# Ago2 (Protein argonaute-2) in Rattus norvegicus [Q9QZ81]

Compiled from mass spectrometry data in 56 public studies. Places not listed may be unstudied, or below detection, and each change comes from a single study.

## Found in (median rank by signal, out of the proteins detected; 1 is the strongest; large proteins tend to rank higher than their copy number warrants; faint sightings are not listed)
  neurointermediate lobe of pituitary; rank 650 of 7400 (2 studies, 580 to 720)
  heart primordium; rank 1400 of 7200 (1 study)
  primitive heart tube; rank 1500 of 7100 (1 study)
  left atrium; rank 1500 of 5600 (1 study)
  right atrium; rank 1500 of 5700 (1 study)
  cardiomyocytes; rank 1500 of 5500 (1 study)
  right ventricle; rank 1500 of 5300 (1 study)
  heart ventricle; rank 980 of 2100 (1 study)
  heart left ventricle; rank 1200 of 3400 (3 studies, 1100 to 2100)
  cerebellum molecular layer; rank 1600 of 5100 (1 study)
  left ventricle; rank 1700 of 5400 (1 study)
  INS-1E cells; rank 2400 of 10000 (1 study)
  lateral septum; rank 1600 of 3800 (1 study)
  cardiomyocyte-neuron co-culture; rank 1300 of 2500 (1 study)
  NR8383 cells; rank 2100 of 6000 (1 study)
  spinal cord; rank 2200 of 6200 (3 studies, 1900 to 2700)
  hippocampus; rank 2100 of 5600 (5 studies, 1900 to 3300)
  prostate; rank 1800 of 3900 (1 study)
  cortical neurons; rank 2000 of 4700 (1 study)
  RCS cells; rank 1700 of 3400 (1 study)
  spleen; rank 1600 of 2600 (1 study)
  glomerulus; rank 2400 of 6200 (1 study)
  lung; rank 2200 of 5100 (3 studies, 1600 to 2300)
  oligodendrocyte precursor cells; rank 1800 of 3400 (1 study)
  thymus; rank 2000 of 3800 (1 study)
  cultured neuronal cells; rank 2600 of 6300 (1 study)
  skeletal muscle; rank 1900 of 3400 (1 study)
  heart; rank 2200 of 4500 (6 studies, 960 to 2700)
  bone marrow mesenchymal stromal cells; rank 2800 of 7300 (1 study)
  brain; rank 2600 of 6100 (2 studies, 2500 to 2700)
  ovary; rank 1600 of 2300 (1 study)
  astrocytes; rank 2100 of 3700 (1 study)
  INS-1 832/13 cells; rank 2000 of 3200 (1 study)
  INS-1 cells; rank 2500 of 5000 (1 study)
  R28 cells; rank 2300 of 4200 (1 study)
  frontal cortex; rank 2900 of 5800 (2 studies, 2400 to 3300)
  cerebellar white matter; rank 2700 of 4900 (1 study)
  medial amygdala; rank 2600 of 4500 (1 study)
  nucleus accumbens; rank 3000 of 5900 (2 studies, 2100 to 4000)
  submandibular gland; rank 2800 of 4700 (1 study)
  PC12 cells; rank 2500 of 3600 (3 studies, 860 to 2500)
  kidney; rank 3500 of 7300 (3 studies, 3100 to 4300)
  testis; rank 3300 of 5600 (1 study)
  kidney tubules; rank 3500 of 5900 (1 study)
  trigeminal ganglion; rank 3300 of 4800 (1 study)

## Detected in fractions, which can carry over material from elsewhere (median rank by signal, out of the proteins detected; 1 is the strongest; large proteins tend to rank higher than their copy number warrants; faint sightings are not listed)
  INS-1E cells, nucleus; rank 1800 of 9300 (1 study)
  L6 myoblasts, membranes; rank 1600 of 6200 (1 study)
  INS-1E cells, membranes; rank 2500 of 9300 (1 study)

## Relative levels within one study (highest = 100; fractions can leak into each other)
  skeletal muscle 100, lung 79, kidney 52, testis 48
  fractions of INS-1E cells: nucleus 100, cytoplasm 65, whole 55, membranes 47

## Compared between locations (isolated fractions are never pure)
  nucleus vs total lysate, in Rattus norvegicus INS-1E cells: 1.7x higher (n=3)
  tubules vs glomeruli, after ex vivo perifusion, in Rattus norvegicus: 2.8x lower (n=3)
  leg muscle vs kidney, in Rattus norvegicus: 2.1x higher (n=4)